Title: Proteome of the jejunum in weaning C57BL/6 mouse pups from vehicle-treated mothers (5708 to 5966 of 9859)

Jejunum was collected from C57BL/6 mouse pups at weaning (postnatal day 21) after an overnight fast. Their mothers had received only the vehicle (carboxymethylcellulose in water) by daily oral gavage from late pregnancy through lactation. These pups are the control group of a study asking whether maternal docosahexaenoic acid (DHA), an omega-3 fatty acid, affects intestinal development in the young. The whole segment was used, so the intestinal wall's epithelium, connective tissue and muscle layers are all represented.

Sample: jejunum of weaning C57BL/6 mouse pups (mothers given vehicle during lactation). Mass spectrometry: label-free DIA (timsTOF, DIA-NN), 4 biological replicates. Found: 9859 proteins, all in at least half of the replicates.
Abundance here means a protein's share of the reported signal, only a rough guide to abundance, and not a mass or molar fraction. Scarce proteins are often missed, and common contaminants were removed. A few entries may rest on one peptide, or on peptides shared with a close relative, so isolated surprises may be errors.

5708. Gamma-butyrobetaine dioxygenase (Bbox1)  15 ppm
5709. Nucleolar complex protein 3 homolog (Noc3l)  15 ppm
5710. EGF domain-specific O-linked N-acetylglucosamine transferase (Eogt)  15 ppm
5711. Rab5 GDP/GTP exchange factor (Rabgef1)  15 ppm
5712. Thiol S-methyltransferase TMT1B (Tmt1b)  15 ppm
5713. DNA replication complex GINS protein SLD5 (Gins4)  15 ppm
5714. Selenoprotein S (Selenos)  15 ppm
5715. Ubiquitin-associated protein 1 (Ubap1)  15 ppm
5716. SPT3, SAGA and STAGA complex component (Supt3)  15 ppm
5717. NGFI-A-binding protein 2 (Nab2)  15 ppm
5718. Bifunctional peptidase and (3S)-lysyl hydroxylase Jmjd7 (Jmjd7)  15 ppm
5719. C-C motif chemokine 25 (Ccl25)  15 ppm
5720. Pancreatic lipase-related protein 2 (Pnliprp2)  15 ppm
5721. Immunoglobulin superfamily member 23 (Igsf23)  15 ppm, seen in 3 of 4
5722. Rho GTPase-activating protein 12 (Arhgap12)  15 ppm
5723. Bridge-like lipid transfer protein family member 2 (Bltp2)  15 ppm
5724. Lysosomal Pro-X carboxypeptidase (Prcp)  15 ppm
5725. E3 ubiquitin-protein ligase RING1 (Ring1)  15 ppm
5726. Cadherin-2 (Cdh2)  15 ppm
5727. Pre-mRNA-processing factor 39 (Prpf39)  15 ppm
5728. Calpain-5 (Capn5)  15 ppm
5729. Transmembrane protein 161B (Tmem161b)  15 ppm
5730. Protein-associating with the carboxyl-terminal domain of ezrin (Scyl3)  15 ppm
5731. N-terminal amino-acid N(alpha)-acetyltransferase NatA (Naa12)  15 ppm
5732. F-box and leucine-rich repeat protein 18 (Fbxl18)  15 ppm
5733. DENN domain-containing protein 2B (Dennd2b)  15 ppm
5734. RAS protein activator like-3 (Rasal3)  15 ppm
5735. WD repeat-containing protein 70 (Wdr70)  15 ppm
5736. E3 ubiquitin-protein ligase makorin-1 (Mkrn1)  15 ppm
5737. Histone acetyltransferase p300 (Ep300)  15 ppm
5738. Splicing regulatory glutamine/lysine-rich protein 1 (Srek1)  15 ppm
5739. Lysosomal cobalamin transporter ABCD4 (Abcd4)  15 ppm
5740. Protein yippee-like 5 (Ypel5)  15 ppm
5741. Ribosome quality control complex subunit TCF25 (Tcf25)  15 ppm
5742. Vomeronasal 2, receptor 106 (Vmn2r106)  15 ppm
5743. Protein farnesyltransferase subunit beta (Fntb)  15 ppm
5744. Solute carrier family 2, facilitated glucose transporter member 4 (Slc2a4)  15 ppm
5745. Integrator complex subunit 14 (Ints14)  15 ppm
5746. Glycine amidinotransferase, mitochondrial (Gatm)  15 ppm
5747. Ribonuclease P protein subunit p20 (Pop7)  15 ppm
5748. High affinity cGMP-specific 3',5'-cyclic phosphodiesterase 9A (Pde9a)  15 ppm
5749. Splicing regulator SDE2 (Sde2)  15 ppm
5750. Mesoderm induction early response protein 1 (Mier1)  15 ppm
5751. Protein arginine N-methyltransferase 3 (Prmt3)  15 ppm
5752. Zinc finger, MYND-type containing 8 (Zmynd8)  15 ppm
5753. Receptor expression-enhancing protein 4 (Reep4)  15 ppm
5754. NPC intracellular cholesterol transporter 1 (Npc1)  15 ppm
5755. Lipase maturation factor 2 (Lmf2)  15 ppm
5756. Epsilon-sarcoglycan (Sgce)  15 ppm
5757. Spindlin-1 (Spin1)  15 ppm
5758. Integrator complex assembly factor WDR73 (Wdr73)  15 ppm
5759. RNA polymerase II-associated protein 1 (Rpap1)  15 ppm
5760. Serine/threonine-protein kinase RIO3 (Riok3)  15 ppm
5761. Cytochrome b-c1 complex subunit 10 (Uqcr11)  15 ppm
5762. YTH domain-containing protein 1 (Ythdc1)  15 ppm
5763. DNA repair endonuclease XPF (Ercc4)  15 ppm
5764. AP-4 complex subunit sigma-1 (Ap4s1)  15 ppm
5765. Syntenin-2 (Sdcbp2)  15 ppm
5766. Coiled-coil domain-containing protein 85C (Ccdc85c)  15 ppm
5767. Peptidyl-prolyl cis-trans isomerase FKBP7 (Fkbp7)  15 ppm
5768. E3 ubiquitin-protein ligase HERC2 (Herc2)  15 ppm
5769. General transcription factor IIE subunit 1 (Gtf2e1)  15 ppm
5770. Cytochrome c oxidase assembly protein COX14 (Cox14)  15 ppm
5771. Endoplasmic reticulum-Golgi intermediate compartment protein 2 (Ergic2)  15 ppm
5772. U4/U6.U5 small nuclear ribonucleoprotein 27 kDa protein (Snrnp27)  15 ppm
5773. AFG1-like ATPase (Afg1l)  15 ppm
5774. Rab-3A-interacting protein (Rab3ip)  15 ppm
5775. Histone-lysine N-methyltransferase KMT5C (Kmt5c)  15 ppm
5776. DNA helicase B (Helb)  15 ppm
5777. Protein-cysteine N-palmitoyltransferase HHAT-like protein (Hhatl)  15 ppm
5778. Protein kish-A (Tmem167a)  15 ppm
5779. Vacuolar protein sorting-associated protein 72 homolog (Vps72)  15 ppm
5780. WD and tetratricopeptide repeats protein 1 (Wdtc1)  15 ppm
5781. Cyclic GMP-AMP synthase (Cgas)  15 ppm
5782. Splicing factor, suppressor of white-apricot homolog (Sfswap)  15 ppm
5783. Sulfate transporter (Slc26a2)  15 ppm
5784. Integrator complex subunit 12 (Ints12)  15 ppm
5785. Zinc finger protein 384 (Zfp384)  15 ppm
5786. Biogenesis of lysosome-related organelles complex 1 subunit 3 (Bloc1s3)  15 ppm
5787. Pseudouridylate synthase RPUSD4, mitochondrial (Rpusd4)  15 ppm
5788. N-lysine methyltransferase SMYD2 (Smyd2)  15 ppm
5789. Lysophosphatidylcholine acyltransferase 2 (Lpcat2)  15 ppm
5790. Structural maintenance of chromosomes protein 1B (Smc1b)  15 ppm, seen in 3 of 4
5791. GDP-fucose transporter 1 (Slc35c1)  15 ppm
5792. Reversion-inducing cysteine-rich protein with Kazal motifs (Reck)  15 ppm
5793. Aly/REF export factor family member 1 (Alyreffm1)  15 ppm, seen in 2 of 4
5794. Decapping and exoribonuclease protein (Dxo)  15 ppm
5795. Piezo-type mechanosensitive ion channel component 1 (Piezo1)  15 ppm
5796. Cytochrome b (Mt-Cyb)  15 ppm
5797. Transcription factor JunD (Jund)  15 ppm
5798. OTU domain-containing protein 7B (Otud7b)  15 ppm
5799. Chromatin assembly factor 1 subunit B (Chaf1b)  15 ppm
5800. CB1 cannabinoid receptor-interacting protein 1 (Cnrip1)  15 ppm
5801. Suppressor of SWI4 1 homolog (Ppan)  15 ppm
5802. Axin interactor, dorsalization-associated protein (Aida)  15 ppm
5803. Carbohydrate deacetylase (Ydjc)  15 ppm
5804. eEF1A lysine and N-terminal methyltransferase (Mettl13)  15 ppm
5805. General transcription factor IIH subunit 2 (Gtf2h2)  15 ppm
5806. Laminin subunit alpha-1 (Lama1)  15 ppm
5807. Tyrosine-protein kinase Tec (Tec)  15 ppm
5808. Oxysterol-binding protein (Osbpl7)  15 ppm
5809. Cis-retinol/androgen dehydrogenase type 3 (Rdh9)  15 ppm
5810. Biogenesis of lysosome-related organelles complex 1 subunit 5 (Bloc1s5)  15 ppm
5811. Mitogen-activated protein kinase kinase kinase kinase 3 (Map4k3)  15 ppm
5812. Transmembrane protein with metallophosphoesterase domain (Tmppe)  15 ppm
5813. CD59A glycoprotein (Cd59a)  15 ppm
5814. Ubiquitin-like protein ATG12 (Atg12)  15 ppm
5815. Guanylate-binding protein 5 (Gbp5)  15 ppm
5816. Probable ATP-dependent RNA helicase DDX49 (Ddx49)  15 ppm
5817. Glycosyltransferase 8 domain-containing protein 1 (Glt8d1)  15 ppm
5818. E3 ubiquitin-protein ligase TRIM33 (Trim33)  15 ppm
5819. GATOR2 complex protein MIOS (Mios)  15 ppm
5820. Src kinase-associated phosphoprotein 2 (Skap2)  15 ppm
5821. Autophagy-related protein 2 homolog A (Atg2a)  15 ppm
5822. B box and SPRY domain-containing protein (Bspry)  15 ppm
5823. Presenilin-1 (Psen1)  15 ppm
5824. Zinc finger protein 592 (Znf592)  15 ppm
5825. Splicing regulator ARVCF (Arvcf)  15 ppm
5826. Mitochondrial ribosome-associated GTPase 1 (Mtg1)  15 ppm
5827. Selenoprotein P (Selenop)  15 ppm
5828. Nonsense-mediated mRNA decay factor SMG9 (Smg9)  15 ppm
5829. Proto-oncogene vav (Vav1)  15 ppm
5830. E3 ubiquitin-protein ligase KCMF1 (Kcmf1)  15 ppm
5831. Phospholipid transfer protein C2CD2L (C2cd2l)  15 ppm
5832. Matrilin-2 (Matn2)  15 ppm
5833. Ephrin type-B receptor 2 (Ephb2)  15 ppm
5834. Tyrosine-protein kinase transmembrane receptor ROR2 (Ror2)  15 ppm
5835. Dual specificity protein kinase CLK3 (Clk3)  15 ppm
5836. Septin-6 (Septin6)  15 ppm
5837. Neurobeachin-like protein 2 (Nbeal2)  15 ppm
5838. Neuroguidin (Ngdn)  15 ppm
5839. Discoidin, CUB and LCCL domain-containing protein 1 (Dcbld1)  15 ppm
5840. Protein bicaudal D homolog 2 (Bicd2)  15 ppm
5841. Cell cycle control protein 50A (Tmem30a)  15 ppm
5842. Diacylglycerol lipase-beta (Daglb)  15 ppm
5843. Nostrin (Nostrin)  15 ppm
5844. HSPB1-associated protein 1 (Hspbap1)  15 ppm
5845. Mediator of RNA polymerase II transcription subunit 30 (Med30)  15 ppm
5846. ADP-ribosylation factor-related protein 1 (Arfrp1)  15 ppm
5847. Synaptophysin (Syp)  15 ppm
5848. Glycoprotein integral membrane protein 1 (Ginm1)  15 ppm
5849. Transmembrane 7 superfamily member 3 (Tm7sf3)  15 ppm
5850. Trafficking protein particle complex subunit 10 (Trappc10)  15 ppm
5851. Hyaluronan synthase 1 (Has1)  15 ppm
5852. Sphingolipid delta(4)-desaturase/C4-monooxygenase DES2 (Degs2)  15 ppm
5853. Type 1 phosphatidylinositol 4,5-bisphosphate 4-phosphatase (Pip4p1)  15 ppm
5854. GDNF family receptor alpha-2 (Gfra2)  15 ppm
5855. Protein SSXT (Ss18)  15 ppm
5856. E3 ubiquitin-protein ligase ZNRF2 (Znrf2)  15 ppm
5857. Isochorismatase domain-containing protein 2B (Isoc2b)  15 ppm
5858. Polyisoprenoid diphosphate/phosphate phosphohydrolase PLPP6 (Plpp6)  15 ppm
5859. PAN2-PAN3 deadenylation complex catalytic subunit Pan2 (Pan2)  15 ppm
5860. Collectin-12 (Colec12)  15 ppm
5861. Adenylate kinase isoenzyme 6 (Ak6)  15 ppm
5862. 2-(3-amino-3-carboxypropyl)histidine synthase subunit 1 (Dph1)  15 ppm
5863. UPF0489 protein C5orf22 homolog (Q8BGC1)  14 ppm
5864. Breast carcinoma-amplified sequence 1 homolog (Bcas1)  14 ppm
5865. Centrosome-associated protein 350 (Cep350)  14 ppm
5866. Transmembrane anterior posterior transformation protein 1 (Tapt1)  14 ppm
5867. 2-hydroxyacyl-CoA lyase 1 (Hacl1)  14 ppm
5868. GrpE protein homolog 2, mitochondrial (Grpel2)  14 ppm
5869. Bromodomain-containing protein 1 (Brd1)  14 ppm
5870. Sarcospan (Sspn)  14 ppm
5871. Zinc finger CCCH type containing 7B (Zc3h7b)  14 ppm
5872. Transcription initiation factor TFIID subunit 6 (Taf6)  14 ppm
5873. Ras-related protein Rab-17 (Rab17)  14 ppm
5874. BPI fold-containing family A member 2 (Bpifa2)  14 ppm
5875. E3 ubiquitin-protein ligase makorin-2 (Mkrn2)  14 ppm
5876. Junctional adhesion molecule C (Jam3)  14 ppm
5877. Histone deacetylase complex subunit SAP30 (Sap30)  14 ppm
5878. non-specific serine/threonine protein kinase (Gm14151)  14 ppm
5879. Metal cation symporter ZIP14 (Slc39a14)  14 ppm
5880. Histone-lysine N-methyltransferase SETD2 (Setd2)  14 ppm
5881. Tyrosine-protein kinase Fyn (Fyn)  14 ppm
5882. Alpha-internexin (Ina)  14 ppm
5883. Rac GTPase-activating protein 1 (Racgap1)  14 ppm
5884. ATP-dependent RNA helicase DHX33 (Dhx33)  14 ppm
5885. SH3 domain-containing protein 19 (Sh3d19)  14 ppm
5886. Prolyl 3-hydroxylase OGFOD1 (Ogfod1)  14 ppm
5887. Methylsterol monooxygenase 1 (Msmo1)  14 ppm
5888. Up-regulator of cell proliferation (Urgcp)  14 ppm
5889. TBC1 domain family member 24 (Tbc1d24)  14 ppm
5890. Transcription intermediary factor 1-alpha (Trim24)  14 ppm
5891. Biogenesis of lysosome-related organelles complex 1 subunit 1 (Bloc1s1)  14 ppm
5892. GTP-binding protein 10 (Gtpbp10)  14 ppm
5893. Non-structural maintenance of chromosomes element 4 (Nsmce4a)  14 ppm
5894. Twinfilin-2 (Twf2)  14 ppm
5895. FERM domain-containing protein 4A (Frmd4a)  14 ppm
5896. N-alpha-acetyltransferase 38, NatC auxiliary subunit (Naa38)  14 ppm
5897. Oxysterol-binding protein-related protein 3 (Osbpl3)  14 ppm
5898. C1GALT1-specific chaperone 1 (C1galt1c1)  14 ppm
5899. Proton-coupled zinc antiporter SLC30A9, mitochondrial (Slc30a9)  14 ppm
5900. Ras-specific guanine nucleotide-releasing factor 2 (Rasgrf2)  14 ppm
5901. Glucose-fructose oxidoreductase domain-containing protein 2 (Gfod2)  14 ppm
5902. Syntaxin-binding protein 6 (Stxbp6)  14 ppm
5903. E3 ubiquitin-protein ligase ZNRF3 (Znrf3)  14 ppm
5904. Regulatory-associated protein of mTOR (Rptor)  14 ppm
5905. Corticosteroid-binding globulin (Serpina6)  14 ppm
5906. Oxygen-regulated protein 1 (Rp1)  14 ppm
5907. Hexokinase-3 (Hk3)  14 ppm
5908. DnaJ homolog subfamily C member 21 (Dnajc21)  14 ppm
5909. Tetraspanin-9 (Tspan9)  14 ppm
5910. RNA binding motif protein 6 (Rbm6)  14 ppm
5911. Squalene monooxygenase (Sqle)  14 ppm
5912. Histone deacetylase complex subunit SAP30L (Sap30l)  14 ppm
5913. Probable thioesterase PNKD (Pnkd)  14 ppm
5914. CD276 antigen (Cd276)  14 ppm
5915. Bifunctional heparan sulfate N-deacetylase/N-sulfotransferase 1 (Ndst1)  14 ppm
5916. DNA repair protein complementing XP-C cells homolog (Xpc)  14 ppm
5917. Endoplasmic reticulum protein SC65 (P3h4)  14 ppm
5918. Nuclear receptor-binding factor 2 (Nrbf2)  14 ppm
5919. Serine/threonine-protein kinase 10 (Stk10)  14 ppm
5920. Neuronal growth regulator 1 (Negr1)  14 ppm
5921. RAB7A-interacting MON1-CCZ1 complex subunit 1 (Rimoc1)  14 ppm
5922. Protein AAR2 homolog (Aar2)  14 ppm
5923. Cyclic AMP-responsive element-binding protein 3-like protein 3 (Creb3l3)  14 ppm
5924. PHD finger protein 20-like protein 1 (Phf20l1)  14 ppm
5925. Cell division cycle-associated protein 7 (Cdca7)  14 ppm
5926. Carboxypeptidase N subunit 2 (Cpn2)  14 ppm
5927. tRNA (guanine(10)-N(2))-methyltransferase TRMT11 (Trmt11)  14 ppm
5928. Leukemia inhibitory factor receptor (Lifr)  14 ppm
5929. C-C motif chemokine 6 (Ccl6)  14 ppm
5930. Endosome/lysosome-associated apoptosis and autophagy regulator 1 (Elapor1)  14 ppm
5931. RB1-inducible coiled-coil protein 1 (Rb1cc1)  14 ppm
5932. Tetratricopeptide repeat protein 5 (Ttc5)  14 ppm
5933. CWF19-like protein 2 (Cwf19l2)  14 ppm
5934. Interferon regulatory factor 8 (Irf8)  14 ppm
5935. BH3-interacting domain death agonist (Bid)  14 ppm
5936. Rabenosyn-5 (Rbsn)  14 ppm
5937. ERI1 exoribonuclease 3 (Eri3)  14 ppm
5938. ADP/ATP translocase 4 (Slc25a31)  14 ppm
5939. DENN domain-containing protein 5B (Dennd5b)  14 ppm
5940. 1-phosphatidylinositol 4,5-bisphosphate phosphodiesterase gamma-1 (Plcg1)  14 ppm
5941. Mortality factor 4-like protein 2 (Morf4l2)  14 ppm
5942. Ubiquinol-cytochrome c reductase complex assembly factor 6 (Uqcc6)  14 ppm, seen in 3 of 4
5943. Zinc finger CCCH domain-containing protein 14 (Zc3h14)  14 ppm
5944. Transcription regulator protein BACH1 (Bach1)  14 ppm
5945. Ankycorbin (Rai14)  14 ppm
5946. Centrosomal protein 43 (Cep43)  14 ppm
5947. Nucleolus and neural progenitor protein (Nepro)  14 ppm
5948. Guanine nucleotide exchange factor VAV2 (Vav2)  14 ppm
5949. Transcription termination factor 2 (Ttf2)  14 ppm
5950. Germinal-center associated nuclear protein (Mcm3ap)  14 ppm
5951. 5-phosphohydroxy-L-lysine phospho-lyase (Phykpl)  14 ppm
5952. Abscission/NoCut checkpoint regulator (Zfyve19)  14 ppm
5953. Microtubule-associated protein RP/EB family member 3 (Mapre3)  14 ppm
5954. GRIP and coiled-coil domain-containing protein 1 (Gcc1)  14 ppm
5955. U3 small nucleolar RNA-associated protein 14 homolog A (Utp14a)  14 ppm
5956. Diacylglycerol kinase zeta (Dgkz)  14 ppm
5957. Pancreatic secretory granule membrane major glycoprotein GP2 (Gp2)  14 ppm
5958. DNA damage-binding protein 2 (Ddb2)  14 ppm
5959. Interleukin-10 receptor subunit beta (Il10rb)  14 ppm
5960. Palmitoyltransferase ZDHHC5 (Zdhhc5)  14 ppm
5961. Kinase (Itpkb)  14 ppm
5962. Histocompatibility 2, T region locus 5 (H2-T5)  14 ppm
5963. Carbonic anhydrase 6 (Ca6)  14 ppm, seen in 3 of 4
5964. Calpain small subunit 2 (Capns2)  14 ppm
5965. C-type lectin domain family 2 member D (Clec2d)  14 ppm
5966. General transcription factor IIE subunit 2 (Gtf2e2)  14 ppm